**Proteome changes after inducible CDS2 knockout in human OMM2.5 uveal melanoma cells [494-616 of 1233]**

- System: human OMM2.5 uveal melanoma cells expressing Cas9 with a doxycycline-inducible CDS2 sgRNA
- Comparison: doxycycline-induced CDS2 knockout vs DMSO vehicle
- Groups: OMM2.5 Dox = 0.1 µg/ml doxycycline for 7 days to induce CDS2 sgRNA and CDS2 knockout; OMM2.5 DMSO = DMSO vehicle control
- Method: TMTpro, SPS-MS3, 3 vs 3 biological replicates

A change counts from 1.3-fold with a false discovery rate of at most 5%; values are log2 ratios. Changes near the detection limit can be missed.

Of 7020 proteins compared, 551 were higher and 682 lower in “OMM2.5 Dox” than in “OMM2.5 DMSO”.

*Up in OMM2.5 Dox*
{"Gene": "RAB5A", "Description": "Ras-related protein Rab-5A", "Log2 fold change": "+0.6", "Same direction in": "3/3"}
{"Gene": "LRP10", "Description": "Low-density lipoprotein receptor-related protein 10", "Log2 fold change": "+0.6", "Same direction in": "3/3"}
{"Gene": "INPP5K", "Description": "Inositol polyphosphate 5-phosphatase K", "Log2 fold change": "+0.6", "Same direction in": "3/3"}
{"Gene": "LDAH", "Description": "Lipid droplet-associated hydrolase", "Log2 fold change": "+0.6", "Same direction in": "3/3"}
{"Gene": "GLA", "Description": "Alpha-galactosidase A", "Log2 fold change": "+0.6", "Same direction in": "3/3"}
{"Gene": "SLFN5", "Description": "Schlafen family member 5", "Log2 fold change": "+0.6", "Same direction in": "3/3"}
{"Gene": "MTHFD1L", "Description": "Monofunctional C1-tetrahydrofolate synthase, mitochondrial", "Log2 fold change": "+0.6", "Same direction in": "3/3"}
{"Gene": "USP30", "Description": "Ubiquitin carboxyl-terminal hydrolase 30", "Log2 fold change": "+0.6", "Same direction in": "3/3"}
{"Gene": "LYRM9", "Description": "LYR motif-containing protein 9", "Log2 fold change": "+0.6", "Same direction in": "3/3"}
{"Gene": "UGGT2", "Description": "UDP-glucose:glycoprotein glucosyltransferase 2", "Log2 fold change": "+0.6", "Same direction in": "3/3"}
{"Gene": "GLUD1", "Description": "Glutamate dehydrogenase 1, mitochondrial", "Log2 fold change": "+0.6", "Same direction in": "3/3"}
{"Gene": "ME1", "Description": "NADP-dependent malic enzyme", "Log2 fold change": "+0.6", "Same direction in": "3/3"}
{"Gene": "CMAS", "Description": "N-acylneuraminate cytidylyltransferase", "Log2 fold change": "+0.6", "Same direction in": "3/3"}
{"Gene": "TUSC1", "Description": "Tumor suppressor candidate gene 1 protein", "Log2 fold change": "+0.6", "Same direction in": "3/3"}
{"Gene": "SEC11C", "Description": "Signal peptidase complex catalytic subunit SEC11C", "Log2 fold change": "+0.6", "Same direction in": "3/3"}
{"Gene": "FAM8A1", "Description": "Protein FAM8A1", "Log2 fold change": "+0.6", "Same direction in": "3/3"}
{"Gene": "RDH14", "Description": "Retinol dehydrogenase 14", "Log2 fold change": "+0.6", "Same direction in": "3/3"}
{"Gene": "CASP4", "Description": "Caspase-4", "Log2 fold change": "+0.6", "Same direction in": "3/3"}
{"Gene": "ACOT1", "Description": "Acyl-coenzyme A thioesterase 1", "Log2 fold change": "+0.6", "Same direction in": "3/3"}
{"Gene": "TIMP2", "Description": "Metalloproteinase inhibitor 2", "Log2 fold change": "+0.6", "Same direction in": "3/3"}
{"Gene": "TMED1", "Description": "Transmembrane emp24 domain-containing protein 1", "Log2 fold change": "+0.6", "Same direction in": "3/3"}
{"Gene": "TMUB1", "Description": "Transmembrane and ubiquitin-like domain-containing protein 1", "Log2 fold change": "+0.6", "Same direction in": "3/3"}
{"Gene": "SRPRB", "Description": "Signal recognition particle receptor subunit beta", "Log2 fold change": "+0.6", "Same direction in": "3/3"}
{"Gene": "HPS1", "Description": "BLOC-3 complex member HPS1", "Log2 fold change": "+0.6", "Same direction in": "3/3"}
{"Gene": "ATP11B", "Description": "Phospholipid-transporting ATPase IF", "Log2 fold change": "+0.6", "Same direction in": "3/3"}
{"Gene": "ABAT", "Description": "4-aminobutyrate aminotransferase, mitochondrial", "Log2 fold change": "+0.6", "Same direction in": "3/3"}
{"Gene": "LCMT1", "Description": "Leucine carboxyl methyltransferase 1", "Log2 fold change": "+0.6", "Same direction in": "3/3"}
{"Gene": "PAXX", "Description": "Protein PAXX", "Log2 fold change": "+0.6", "Same direction in": "3/3"}
{"Gene": "GORASP2", "Description": "Golgi reassembly-stacking protein 2", "Log2 fold change": "+0.6", "Same direction in": "3/3"}
{"Gene": "TMEM70", "Description": "Transmembrane protein 70, mitochondrial", "Log2 fold change": "+0.6", "Same direction in": "3/3"}
{"Gene": "SH3D19", "Description": "SH3 domain-containing protein 19", "Log2 fold change": "+0.6", "Same direction in": "3/3"}
{"Gene": "STX16", "Description": "Syntaxin-16", "Log2 fold change": "+0.6", "Same direction in": "3/3"}
{"Gene": "GBA1", "Description": "Lysosomal acid glucosylceramidase", "Log2 fold change": "+0.6", "Same direction in": "3/3"}
{"Gene": "PI4K2A", "Description": "Phosphatidylinositol 4-kinase type 2-alpha", "Log2 fold change": "+0.6", "Same direction in": "3/3"}
{"Gene": "DPM1", "Description": "Dolichol-phosphate mannosyltransferase subunit 1", "Log2 fold change": "+0.6", "Same direction in": "3/3"}
{"Gene": "TMCC1", "Description": "Transmembrane and coiled-coil domains protein 1", "Log2 fold change": "+0.5", "Same direction in": "3/3"}
{"Gene": "COPE", "Description": "Coatomer subunit epsilon", "Log2 fold change": "+0.5", "Same direction in": "3/3"}
{"Gene": "MAN2B1", "Description": "Lysosomal alpha-mannosidase", "Log2 fold change": "+0.5", "Same direction in": "3/3"}
{"Gene": "UFL1", "Description": "E3 UFM1-protein ligase 1", "Log2 fold change": "+0.5", "Same direction in": "3/3"}
{"Gene": "B4GALT3", "Description": "Beta-1,4-galactosyltransferase 3", "Log2 fold change": "+0.5", "Same direction in": "3/3"}
{"Gene": "FAM120C", "Description": "Constitutive coactivator of PPAR-gamma-like protein 2", "Log2 fold change": "+0.5", "Same direction in": "3/3"}
{"Gene": "SLC26A11", "Description": "Sodium-independent sulfate anion transporter", "Log2 fold change": "+0.5", "Same direction in": "3/3"}
{"Gene": "MCCC2", "Description": "Methylcrotonoyl-CoA carboxylase beta chain, mitochondrial", "Log2 fold change": "+0.5", "Same direction in": "3/3"}
{"Gene": "HEXA", "Description": "Beta-hexosaminidase subunit alpha", "Log2 fold change": "+0.5", "Same direction in": "3/3"}
{"Gene": "FKBP11", "Description": "Peptidyl-prolyl cis-trans isomerase FKBP11", "Log2 fold change": "+0.5", "Same direction in": "3/3"}
{"Gene": "HEXB", "Description": "Beta-hexosaminidase subunit beta", "Log2 fold change": "+0.5", "Same direction in": "3/3"}
{"Gene": "UFSP2", "Description": "Ufm1-specific protease 2", "Log2 fold change": "+0.5", "Same direction in": "3/3"}
{"Gene": "MMUT", "Description": "Methylmalonyl-CoA mutase, mitochondrial", "Log2 fold change": "+0.5", "Same direction in": "3/3"}
{"Gene": "GRAMD4", "Description": "GRAM domain-containing protein 4", "Log2 fold change": "+0.5", "Same direction in": "3/3"}
{"Gene": "LONP1", "Description": "Lon protease homolog, mitochondrial", "Log2 fold change": "+0.5", "Same direction in": "3/3"}
{"Gene": "SLC46A1", "Description": "Proton-coupled folate transporter", "Log2 fold change": "+0.5", "Same direction in": "3/3"}
{"Gene": "COPZ1", "Description": "Coatomer subunit zeta-1", "Log2 fold change": "+0.5", "Same direction in": "3/3"}
{"Gene": "RTN4", "Description": "Reticulon-4", "Log2 fold change": "+0.5", "Same direction in": "3/3"}
{"Gene": "PDIA5", "Description": "Protein disulfide-isomerase A5", "Log2 fold change": "+0.5", "Same direction in": "3/3"}
{"Gene": "CARS1", "Description": "Cysteine--tRNA ligase, cytoplasmic", "Log2 fold change": "+0.5", "Same direction in": "3/3"}
{"Gene": "DBT", "Description": "Lipoamide acyltransferase component of branched-chain alpha-keto acid dehydrogenase complex, mitochondrial", "Log2 fold change": "+0.5", "Same direction in": "3/3"}
{"Gene": "COA4", "Description": "Cytochrome c oxidase assembly factor 4 homolog, mitochondrial", "Log2 fold change": "+0.5", "Same direction in": "3/3"}
{"Gene": "CDKN1A", "Description": "Cyclin-dependent kinase inhibitor 1", "Log2 fold change": "+0.5", "Same direction in": "3/3"}
{"Gene": "TMEM33", "Description": "Transmembrane protein 33", "Log2 fold change": "+0.5", "Same direction in": "3/3"}
{"Gene": "RPL32", "Description": "Large ribosomal subunit protein eL32", "Log2 fold change": "+0.5", "Same direction in": "3/3"}
{"Gene": "SYNE1", "Description": "Nesprin-1", "Log2 fold change": "+0.5", "Same direction in": "3/3"}
{"Gene": "RAB2A", "Description": "Ras-related protein Rab-2A", "Log2 fold change": "+0.5", "Same direction in": "3/3"}

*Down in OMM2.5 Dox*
{"Symbol": "NCAPH2", "Name": "Condensin-2 complex subunit H2", "Log2 fold change": -0.8, "Same direction in": "3/3"}
{"Symbol": "MAP3K1", "Name": "Mitogen-activated protein kinase kinase kinase 1", "Log2 fold change": -0.8, "Same direction in": "3/3"}
{"Symbol": "USP6NL", "Name": "USP6 N-terminal-like protein", "Log2 fold change": -0.8, "Same direction in": "3/3"}
{"Symbol": "CTDSPL2", "Name": "CTD small phosphatase-like protein 2", "Log2 fold change": -0.8, "Same direction in": "3/3"}
{"Symbol": "UQCRFS1", "Name": "Cytochrome b-c1 complex subunit Rieske, mitochondrial", "Log2 fold change": -0.8, "Same direction in": "3/3"}
{"Symbol": "CENPI", "Name": "Centromere protein I", "Log2 fold change": -0.8, "Same direction in": "3/3"}
{"Symbol": "ATP13A3", "Name": "Polyamine-transporting ATPase 13A3", "Log2 fold change": -0.8, "Same direction in": "3/3"}
{"Symbol": "WDR62", "Name": "WD repeat-containing protein 62", "Log2 fold change": -0.8, "Same direction in": "3/3"}
{"Symbol": "MYO1D", "Name": "Unconventional myosin-Id", "Log2 fold change": -0.8, "Same direction in": "3/3"}
{"Symbol": "TNS3", "Name": "Tensin-3", "Log2 fold change": -0.8, "Same direction in": "3/3"}
{"Symbol": "TNRC6A", "Name": "Trinucleotide repeat-containing gene 6A protein", "Log2 fold change": -0.8, "Same direction in": "3/3"}
{"Symbol": "PITHD1", "Name": "PITH domain-containing protein 1", "Log2 fold change": -0.8, "Same direction in": "3/3"}
{"Symbol": "KDM5C", "Name": "Lysine-specific demethylase 5C", "Log2 fold change": -0.8, "Same direction in": "3/3"}
{"Symbol": "PHF19", "Name": "PHD finger protein 19", "Log2 fold change": -0.8, "Same direction in": "3/3"}
{"Symbol": "MTSS2", "Name": "Protein MTSS 2", "Log2 fold change": -0.8, "Same direction in": "3/3"}
{"Symbol": "FAM234B", "Name": "Protein FAM234B", "Log2 fold change": -0.8, "Same direction in": "3/3"}
{"Symbol": "ZBED1", "Name": "E3 SUMO-protein ligase ZBED1", "Log2 fold change": -0.8, "Same direction in": "3/3"}
{"Symbol": "MAD2L1", "Name": "Mitotic spindle assembly checkpoint protein MAD2A", "Log2 fold change": -0.8, "Same direction in": "3/3"}
{"Symbol": "SPART", "Name": "Spartin", "Log2 fold change": -0.8, "Same direction in": "3/3"}
{"Symbol": "FNIP2", "Name": "Folliculin-interacting protein 2", "Log2 fold change": -0.8, "Same direction in": "3/3"}
{"Symbol": "FANCB", "Name": "Fanconi anemia group B protein", "Log2 fold change": -0.8, "Same direction in": "3/3"}
{"Symbol": "CKS1B", "Name": "Cyclin-dependent kinases regulatory subunit 1", "Log2 fold change": -0.8, "Same direction in": "3/3"}
{"Symbol": "SH3BP4", "Name": "SH3 domain-binding protein 4", "Log2 fold change": -0.8, "Same direction in": "3/3"}
{"Symbol": "PPM1D", "Name": "Protein phosphatase 1D", "Log2 fold change": -0.7, "Same direction in": "3/3"}
{"Symbol": "UBAC2", "Name": "Ubiquitin-associated domain-containing protein 2", "Log2 fold change": -0.7, "Same direction in": "3/3"}
{"Symbol": "CDK6", "Name": "Cyclin-dependent kinase 6", "Log2 fold change": -0.7, "Same direction in": "3/3"}
{"Symbol": "MCM3", "Name": "DNA replication licensing factor MCM3", "Log2 fold change": -0.7, "Same direction in": "3/3"}
{"Symbol": "TCAF1", "Name": "TRPM8 channel-associated factor 1", "Log2 fold change": -0.7, "Same direction in": "3/3"}
{"Symbol": "RIF1", "Name": "Telomere-associated protein RIF1", "Log2 fold change": -0.7, "Same direction in": "3/3"}
{"Symbol": "PTMA", "Name": "Prothymosin alpha", "Log2 fold change": -0.7, "Same direction in": "3/3"}
{"Symbol": "COL9A1", "Name": "Collagen alpha-1(IX) chain", "Log2 fold change": -0.7, "Same direction in": "3/3"}
{"Symbol": "KMT5A", "Name": "N-lysine methyltransferase KMT5A", "Log2 fold change": -0.7, "Same direction in": "3/3"}
{"Symbol": "ATAD5", "Name": "ATPase family AAA domain-containing protein 5", "Log2 fold change": -0.7, "Same direction in": "3/3"}
{"Symbol": "NHSL3", "Name": "NHS-like protein 3", "Log2 fold change": -0.7, "Same direction in": "3/3"}
{"Symbol": "TBC1D16", "Name": "TBC1 domain family member 16", "Log2 fold change": -0.7, "Same direction in": "3/3"}
{"Symbol": "TOP3A", "Name": "DNA topoisomerase 3-alpha", "Log2 fold change": -0.7, "Same direction in": "3/3"}
{"Symbol": "DOT1L", "Name": "Histone-lysine N-methyltransferase, H3 lysine-79 specific", "Log2 fold change": -0.7, "Same direction in": "3/3"}
{"Symbol": "DIS3L", "Name": "DIS3-like exonuclease 1", "Log2 fold change": -0.7, "Same direction in": "3/3"}
{"Symbol": "BRD3", "Name": "Bromodomain-containing protein 3", "Log2 fold change": -0.7, "Same direction in": "3/3"}
{"Symbol": "TFAP4", "Name": "Transcription factor AP-4", "Log2 fold change": -0.7, "Same direction in": "3/3"}
{"Symbol": "CENPS", "Name": "Centromere protein S", "Log2 fold change": -0.7, "Same direction in": "3/3"}
{"Symbol": "HCFC2", "Name": "Host cell factor 2", "Log2 fold change": -0.7, "Same direction in": "3/3"}
{"Symbol": "CCDC14", "Name": "Coiled-coil domain-containing protein 14", "Log2 fold change": -0.7, "Same direction in": "3/3"}
{"Symbol": "CALM3", "Name": "Calmodulin-3", "Log2 fold change": -0.7, "Same direction in": "3/3"}
{"Symbol": "AS3MT", "Name": "Arsenite methyltransferase", "Log2 fold change": -0.7, "Same direction in": "3/3"}
{"Symbol": "DIXDC1", "Name": "Dixin", "Log2 fold change": -0.7, "Same direction in": "3/3"}
{"Symbol": "ARHGAP42", "Name": "Rho GTPase-activating protein 42", "Log2 fold change": -0.7, "Same direction in": "3/3"}
{"Symbol": "NUDT1", "Name": "Oxidized purine nucleoside triphosphate hydrolase", "Log2 fold change": -0.7, "Same direction in": "3/3"}
{"Symbol": "CENPU", "Name": "Centromere protein U", "Log2 fold change": -0.7, "Same direction in": "3/3"}
{"Symbol": "PALLD", "Name": "Palladin", "Log2 fold change": -0.7, "Same direction in": "3/3"}
{"Symbol": "ABCD1", "Name": "ATP-binding cassette sub-family D member 1", "Log2 fold change": -0.7, "Same direction in": "3/3"}
{"Symbol": "TMX2", "Name": "Thioredoxin-related transmembrane protein 2", "Log2 fold change": -0.7, "Same direction in": "3/3"}
{"Symbol": "MAP2K6", "Name": "Dual specificity mitogen-activated protein kinase kinase 6", "Log2 fold change": -0.7, "Same direction in": "3/3"}
{"Symbol": "EHBP1L1", "Name": "EH domain-binding protein 1-like protein 1", "Log2 fold change": -0.7, "Same direction in": "3/3"}
{"Symbol": "SLC26A2", "Name": "Sulfate transporter", "Log2 fold change": -0.7, "Same direction in": "3/3"}
{"Symbol": "MCM4", "Name": "DNA replication licensing factor MCM4", "Log2 fold change": -0.7, "Same direction in": "3/3"}
{"Symbol": "MTF2", "Name": "Metal-response element-binding transcription factor 2", "Log2 fold change": -0.7, "Same direction in": "3/3"}
{"Symbol": "FOXP1", "Name": "Forkhead box protein P1", "Log2 fold change": -0.7, "Same direction in": "3/3"}
{"Symbol": "GEN1", "Name": "Flap endonuclease GEN homolog 1", "Log2 fold change": -0.7, "Same direction in": "3/3"}
{"Symbol": "MCM7", "Name": "DNA replication licensing factor MCM7", "Log2 fold change": -0.7, "Same direction in": "3/3"}
{"Symbol": "SEC14L1", "Name": "SEC14-like protein 1", "Log2 fold change": -0.7, "Same direction in": "3/3"}